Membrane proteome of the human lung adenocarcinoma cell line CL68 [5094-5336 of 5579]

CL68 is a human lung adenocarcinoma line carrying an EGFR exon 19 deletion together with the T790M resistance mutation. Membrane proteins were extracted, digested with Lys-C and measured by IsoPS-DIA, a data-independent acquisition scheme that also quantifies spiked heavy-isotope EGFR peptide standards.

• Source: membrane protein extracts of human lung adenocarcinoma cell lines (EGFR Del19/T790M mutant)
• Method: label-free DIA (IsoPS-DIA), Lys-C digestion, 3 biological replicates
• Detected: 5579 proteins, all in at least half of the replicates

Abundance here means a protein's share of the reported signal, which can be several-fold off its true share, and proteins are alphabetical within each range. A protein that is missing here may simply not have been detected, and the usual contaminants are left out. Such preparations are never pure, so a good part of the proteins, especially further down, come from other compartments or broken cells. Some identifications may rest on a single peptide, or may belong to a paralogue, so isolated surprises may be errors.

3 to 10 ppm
gene,protein,known location
ABCB1,ATP-dependent translocase ABCB1,cell membrane and apical cell membrane
ABTB3,Ankyrin repeat- and BTB/POZ domain-containing protein 3,membrane
ADD1,Alpha-adducin,cytoplasm and cytoskeleton
AFAP1L2,Actin filament-associated protein 1-like 2,cytoplasm
AKAP8,A-kinase anchor protein 8,nucleus and nucleolus
AKR1A1,Aldo-keto reductase family 1 member A1,cytoplasm and cytosol
ANAPC1,Anaphase-promoting complex subunit 1,
ANAPC10,Anaphase-promoting complex subunit 10,
AP1AR,AP-1 complex-associated regulatory protein,Golgi and late endosome
APBB2,Amyloid beta precursor protein binding family B member 2,endoplasmic reticulum and Golgi
ARID1A,AT-rich interactive domain-containing protein 1A,nucleus
ARMC8,Armadillo repeat-containing protein 8,nucleus and cytoplasm
ATXN10,Ataxin-10,cytoplasm and perinuclear region
AURKB,Aurora kinase B,nucleus and chromosome
BIRC6,Dual E2 ubiquitin-conjugating enzyme/E3 ubiquitin-protein ligase BIRC6,Golgi and endosome
CCDC137,Coiled-coil domain-containing protein 137,chromosome
CENPB,Major centromere autoantigen B,nucleus and chromosome
CMTR1,Cap-specific mRNA (nucleoside-2'-O-)-methyltransferase 1,nucleus
COG6,Conserved oligomeric Golgi complex subunit 6,Golgi
COMMD8,COMM domain-containing protein 8,cytoplasm and nucleus
CRNKL1,Crooked neck-like protein 1,nucleus
CYP4F3,Cytochrome P450 4F3,endoplasmic reticulum and microsome membrane
DDX19B,ATP-dependent RNA helicase DDX19B,cytoplasm and nucleus
DDX51,ATP-dependent RNA helicase DDX51,nucleus and nucleolus
DHX36,ATP-dependent DNA/RNA helicase DHX36,nucleus and cytoplasm
DICER1,Endoribonuclease Dicer,cytoplasm and perinuclear region
DNAAF5,Dynein axonemal assembly factor 5,cytoplasm and dynein axonemal particle
DSEL,Dermatan-sulfate epimerase-like protein,membrane
ERCC4,DNA repair endonuclease XPF,nucleus and chromosome
F13A1,Coagulation factor XIII A chain,cytoplasm and secreted
FIGNL1,Fidgetin-like protein 1,nucleus and cytoplasm
FMO4,Dimethylaniline monooxygenase [N-oxide-forming] 4,microsome membrane and endoplasmic reticulum
FNBP1,Formin-binding protein 1,cytoplasm and cytoskeleton
FRYL,Protein furry homolog-like,
GBE1,"1,4-alpha-glucan-branching enzyme",
GCA,Grancalcin,cytoplasm and cytoplasmic granule membrane
GJD2,Gap junction delta-2 protein,cell membrane and cell junction
GMPR2,GMP reductase 2,
GRSF1,G-rich sequence factor 1,mitochondrion and cytoplasm
GTF2F2,General transcription factor IIF subunit 2,nucleus
HJURP,Holliday junction recognition protein,nucleus and nucleolus
HPS6,BLOC-2 complex member HPS6,microsome membrane and cytoplasm
KITLG,Kit ligand,cell membrane and cytoplasm
L3HYPDH,Trans-3-hydroxy-L-proline dehydratase,
MAP2K4,Dual specificity mitogen-activated protein kinase kinase 4,cytoplasm and nucleus
MB21D2,Nucleotidyltransferase MB21D2,
MEGF8,Multiple epidermal growth factor-like domains protein 8,membrane
MIX23,Protein MIX23,
MPC1,Mitochondrial pyruvate carrier 1,mitochondrion
MSN,Moesin,cell membrane and cytoplasm
MTA1,Metastasis-associated protein MTA1,nucleus and cytoplasm
MTERF4,"Transcription termination factor 4, mitochondrial",mitochondrion
NDUFAF7,"Protein arginine methyltransferase NDUFAF7, mitochondrial",mitochondrion
NELFA,Negative elongation factor A,nucleus
NEPRO,Nucleolus and neural progenitor protein,nucleus and nucleolus
NLRP2,"NACHT, LRR and PYD domains-containing protein 2",cytoplasm
NRCAM,Neuronal cell adhesion molecule,cell membrane and cell projection
NUDT9,"ADP-ribose pyrophosphatase, mitochondrial",mitochondrion
PABPN1,Polyadenylate-binding protein 2,nucleus and cytoplasm
PFDN6,Prefoldin subunit 6,
PHPT1,14 kDa phosphohistidine phosphatase,cytoplasm
PIK3CA,"Phosphatidylinositol 4,5-bisphosphate 3-kinase catalytic subunit alpha isoform",
PLAT,Tissue-type plasminogen activator,secreted and extracellular space
PLAU,Urokinase-type plasminogen activator,secreted
POP7,Ribonuclease P protein subunit p20,nucleus and nucleolus
PPP3CA,Protein phosphatase 3 catalytic subunit alpha,cytoplasm and cell membrane
PSMF1,Proteasome inhibitor PI31 subunit,cytoplasm and endoplasmic reticulum
QSER1,Glutamine and serine-rich protein 1,chromosome
RAB3A,Ras-related protein Rab-3A,cytoplasm and cytosol
RAD17,Cell cycle checkpoint protein RAD17,nucleus and chromosome
RBMX2,"RNA-binding motif protein, X-linked 2",nucleus
REPS1,RalBP1-associated Eps domain-containing protein 1,membrane and clathrin-coated pit
RPS21,Small ribosomal subunit protein eS21,cytoplasm and cytosol
RPS6KA5,Ribosomal protein S6 kinase alpha-5,nucleus and cytoplasm
SELENOH,Selenoprotein H,
SEMA5A,Semaphorin-5A,membrane
SF3B4,Splicing factor 3B subunit 4,nucleus
SHANK2,SH3 and multiple ankyrin repeat domains protein 2,apical cell membrane and cytoplasm
SIPA1L2,Signal-induced proliferation-associated 1-like protein 2,
SLC51B,Organic solute transporter subunit beta,cell membrane
SNX11,Sorting nexin-11,cell membrane and endosome
SPTSSB,Serine palmitoyltransferase small subunit B,endoplasmic reticulum
SRI,Sorcin,cytoplasm and sarcoplasmic reticulum membrane
SRSF4,Serine/arginine-rich splicing factor 4,nucleus
STAM,Signal transducing adapter molecule 1,cytoplasm and early endosome membrane
TEX10,Testis-expressed protein 10,nucleus and nucleoplasm
THADA,tRNA (32-2'-O)-methyltransferase regulator THADA,
TLCD3A,TLC domain-containing protein 3A,cell membrane
TMEM161A,Transmembrane protein 161A,membrane
TNFAIP1/KCTD13/KCTD10,BTB/POZ domain-containing adapter for CUL3-mediated RhoA degradation protein 2,cytoplasm and nucleus
TOM1L1,TOM1-like protein 1,Golgi and endosome membrane
TP53,Cellular tumor antigen p53,cytoplasm and nucleus
TRAPPC14,Trafficking protein particle complex subunit 14,cytoplasm and cytoskeleton
TRIM26,Tripartite motif-containing protein 26,cytoplasm and nucleus
TTI1,TELO2-interacting protein 1 homolog,cytoplasm
USP20,Ubiquitin carboxyl-terminal hydrolase 20,cytoplasm and endoplasmic reticulum
VCAN,Versican core protein,secreted and extracellular space
VIPAS39,Spermatogenesis-defective protein 39 homolog,cytoplasm and cytoplasmic vesicle
WDR33,pre-mRNA 3' end processing protein WDR33,nucleus
WDR46,WD repeat-containing protein 46,nucleus and nucleolus
ZC3H11A,Zinc finger CCCH domain-containing protein 11A,nucleus
ZMIZ2,Zinc finger MIZ domain-containing protein 2,nucleus
ZNF609,Zinc finger protein 609,nucleus

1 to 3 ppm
gene,name,known location
ABAT,"4-aminobutyrate aminotransferase, mitochondrial",mitochondrion
ABT1,Activator of basal transcription 1,nucleus and nucleolus
AGO3/AGO4/AGO2/…,Protein argonaute-3,cytoplasm and p-body
AGPAT5,1-acyl-sn-glycerol-3-phosphate acyltransferase epsilon,endoplasmic reticulum and nucleus
APCDD1,Protein APCDD1,cell membrane
ARHGAP23,Rho GTPase-activating protein 23,
ARHGAP32,Rho GTPase-activating protein 32,postsynaptic density and cell projection
ARSB,Arylsulfatase B,lysosome and cell surface
ATP2B3,Plasma membrane calcium-transporting ATPase 3,cell membrane and presynaptic cell membrane
ATRX,Transcriptional regulator ATRX,nucleus and chromosome
AUH,"Methylglutaconyl-CoA hydratase, mitochondrial",mitochondrion
BICD2,Protein bicaudal D homolog 2,Golgi and cytoplasm
BOP1,Ribosome biogenesis protein BOP1,nucleus and nucleolus
BUD31,Protein BUD31 homolog,nucleus
BYSL,Bystin,cytoplasm and nucleus
C17orf99,Protein IL-40,secreted
CD99L2,CD99 antigen-like protein 2,cell membrane and cell junction
CHST7,Carbohydrate sulfotransferase 7,Golgi
CHSY3,Chondroitin sulfate synthase 3,Golgi
CLDN4,Claudin-4,cell junction and tight junction
CLN5,Bis(monoacylglycero)phosphate synthase CLN5,lysosome and membrane
CPT1C,Palmitoyl thioesterase CPT1C,cell projection and dendrite
CTSL3P,Putative inactive cathepsin L-like protein CTSL3P,
CUL7,Cullin-7,cytoplasm and cytoskeleton
CX3CL1,Fractalkine,cell membrane and secreted
CYP24A1,"1,25-dihydroxyvitamin D(3) 24-hydroxylase, mitochondrial",mitochondrion
DAND5,DAN domain family member 5,secreted
DCK,Deoxycytidine kinase,nucleus
DCTN2,Dynactin subunit 2,cytoplasm and cytoskeleton
DCXR,L-xylulose reductase,membrane
DNAJC2,DnaJ homolog subfamily C member 2,nucleus and cytoplasm
DPP9,Dipeptidyl peptidase 9,cytoplasm and cytosol
EHBP1,EH domain-binding protein 1,cytoplasm and membrane
EIF2D,Eukaryotic translation initiation factor 2D,cytoplasm
EPN3,Epsin-3,cytoplasm and perinuclear region
FAM219A,Protein FAM219A,
FHIP1B,FHF complex subunit HOOK-interacting protein 1B,
FOXRED2,FAD-dependent oxidoreductase domain-containing protein 2,endoplasmic reticulum
FXR2,RNA-binding protein FXR2,cytoplasm and cytoplasmic ribonucleoprotein granule
GASK1B,Golgi-associated kinase 1B,Golgi
GGPS1,Geranylgeranyl pyrophosphate synthase,cytoplasm and perinuclear region
GJB5,Gap junction beta-5 protein,cell membrane and cell junction
GPATCH4,G patch domain-containing protein 4,
GPR161,G-protein coupled receptor 161,cell projection and cilium membrane
GSDME,Gasdermin-E,cell membrane and cytoplasm
GTF2E2,Transcription initiation factor IIE subunit beta,nucleus
GTF3C2,General transcription factor 3C polypeptide 2,nucleus
H1-1,Histone H1.1,nucleus and chromosome
HMGN1,Non-histone chromosomal protein HMG-14,nucleus and cytoplasm
IGFBP3,Insulin-like growth factor-binding protein 3,secreted and nucleus
IGSF9,Protein turtle homolog A,cell membrane and synapse
IMUP,Immortalization up-regulated protein,nucleus
INPP5K,Inositol polyphosphate 5-phosphatase K,endoplasmic reticulum and cytoplasm
INTS15,Integrator complex subunit 15,nucleus and chromosome
JAG1,Protein jagged-1,membrane and cell membrane
LIMK1,LIM domain kinase 1,cytoplasm and nucleus
LSM6,U6 snRNA-associated Sm-like protein LSm6,cytoplasm and nucleus
MBD2,Methyl-CpG-binding domain protein 2,nucleus and chromosome
MBNL2,Muscleblind-like protein 2,nucleus and cytoplasm
MBP,Myelin basic protein,myelin membrane and nucleus
MEN1,Menin,nucleus
MLLT1,Protein ENL,nucleus
MOV10,Helicase MOV-10,cytoplasm and p-body
MRPS6,Small ribosomal subunit protein bS6m,mitochondrion
NBN,Nibrin,nucleus and chromosome
NCAPH,Condensin complex subunit 2,nucleus and cytoplasm
NCK1,SH2/SH3 adapter protein NCK1,cytoplasm and endoplasmic reticulum
NDUFA13,NADH dehydrogenase [ubiquinone] 1 alpha subcomplex subunit 13,mitochondrion and nucleus
NFU1,"NFU1 iron-sulfur cluster scaffold homolog, mitochondrial",mitochondrion and cytoplasm
NNMT,Nicotinamide N-methyltransferase,cytoplasm
NOL11,Nucleolar protein 11,nucleus and nucleolus
NRDE2,Nuclear exosome regulator NRDE2,nucleus and nucleolus
NSA2,Ribosome biogenesis protein NSA2 homolog,nucleus and nucleolus
NUP214,Nuclear pore complex protein Nup214,nucleus and nuclear pore complex
PAFAH1B1,Platelet-activating factor acetylhydrolase IB subunit beta,cytoplasm and cytoskeleton
PECAM1,Platelet endothelial cell adhesion molecule,cell membrane and membrane raft
PFDN1,Prefoldin subunit 1,
PFKM,"ATP-dependent 6-phosphofructokinase, muscle type",cytoplasm
PGLS,6-phosphogluconolactonase,cytoplasm
PHACTR4,Phosphatase and actin regulator 4,cytoplasm and cell projection
PHF3,PHD finger protein 3,
PHIP,PH-interacting protein,nucleus
PIK3R2,Phosphatidylinositol 3-kinase regulatory subunit beta,
PLEKHG1,Pleckstrin homology domain-containing family G member 1,
PLPP5,Phospholipid phosphatase 5,cell membrane
PPIG,Peptidyl-prolyl cis-trans isomerase G,nucleus
PPP1R18,Phostensin,cytoplasm and cytoskeleton
PRELID1,"PRELI domain-containing protein 1, mitochondrial",mitochondrion
PRKCE,Protein kinase C epsilon type,cytoplasm and cytoskeleton
PRKRA,Interferon-inducible double-stranded RNA-dependent protein kinase activator A,cytoplasm and perinuclear region
PTGR1,Prostaglandin reductase 1,cytoplasm
PTPA,Serine/threonine-protein phosphatase 2A activator,cytoplasm and nucleus
RABIF,Guanine nucleotide exchange factor MSS4,
RELA,Transcription factor p65,nucleus and cytoplasm
RGPD8/RGPD5,RANBP2-like and GRIP domain-containing protein 8,
RPA3,Replication protein A 14 kDa subunit,nucleus
RPLP1,Large ribosomal subunit protein P1,
RPS19BP1,Active regulator of SIRT1,nucleus and nucleolus
RPS29,Small ribosomal subunit protein uS14,cytoplasm and cytosol
RRN3,RNA polymerase I-specific transcription initiation factor RRN3,nucleus and nucleolus
RRP36,Ribosomal RNA processing protein 36 homolog,nucleus and nucleolus
SERPINB6,Serpin B6,cytoplasm
SF3B5,Splicing factor 3B subunit 5,nucleus
SFTPB,Pulmonary surfactant-associated protein B,secreted and extracellular space
SGCB,Beta-sarcoglycan,cell membrane and sarcolemma
SH3BGRL3,SH3 domain-binding glutamic acid-rich-like protein 3,cytoplasm and cytosol
SH3KBP1,SH3 domain-containing kinase-binding protein 1,cytoplasm and cytoskeleton
SIRPA,Tyrosine-protein phosphatase non-receptor type substrate 1,membrane
SLC38A7,Sodium-coupled neutral amino acid transporter 7,lysosome and cell projection
SMPD1,Sphingomyelin phosphodiesterase,lysosome and lipid droplet
SNX30,Sorting nexin-30,early endosome membrane
SPECC1L,Cytospin-A,cytoplasm and cytoskeleton
SPRED2,"Sprouty-related, EVH1 domain-containing protein 2",cell membrane and cytoplasmic vesicle
SRD5A1,3-oxo-5-alpha-steroid 4-dehydrogenase 1,microsome membrane and endoplasmic reticulum
SRF,Serum response factor,nucleus
STAT6,Signal transducer and activator of transcription 6,cytoplasm and nucleus
STX1A,Syntaxin-1A,cytoplasmic vesicle and secretory vesicle
SYNJ1,Synaptojanin-1,cytoplasm and perinuclear region
SYT17,Synaptotagmin-17,membrane
TAF9B,Transcription initiation factor TFIID subunit 9B,nucleus
TESC,Calcineurin B homologous protein 3,nucleus and cytoplasm
THOP1,Thimet oligopeptidase,cytoplasm
TIMP3,Metalloproteinase inhibitor 3,secreted and extracellular space
TNIK,TRAF2 and NCK-interacting protein kinase,nucleus and cytoplasm
TPM1,Tropomyosin alpha-1 chain,cytoplasm and cytoskeleton
TRIM2,Tripartite motif-containing protein 2,cytoplasm
TRMT61B,"tRNA (adenine(58)-N(1))-methyltransferase, mitochondrial",mitochondrion
TSC2,Tuberin,lysosome and cytoplasm
TUBB4B,Tubulin beta-4B chain,cytoplasm and cytoskeleton
TUBGCP5,Gamma-tubulin complex component 5,cytoplasm and cytoskeleton
TYMS,Thymidylate synthase,nucleus and cytoplasm
UBE2O,(E3-independent) E2 ubiquitin-conjugating enzyme,cytoplasm and nucleus
UNG,Uracil-DNA glycosylase,mitochondrion and nucleus
UQCR10,Cytochrome b-c1 complex subunit 9,mitochondrion
UTP4,U3 small nucleolar RNA-associated protein 4 homolog,nucleus and nucleolus
WDR55,WD repeat-containing protein 55,nucleus and nucleolus
WWP2,NEDD4-like E3 ubiquitin-protein ligase WWP2,nucleus
YEATS4,YEATS domain-containing protein 4,nucleus
ZBTB8OS,Protein archease,
ZC3H14,Zinc finger CCCH domain-containing protein 14,nucleus and cytoplasm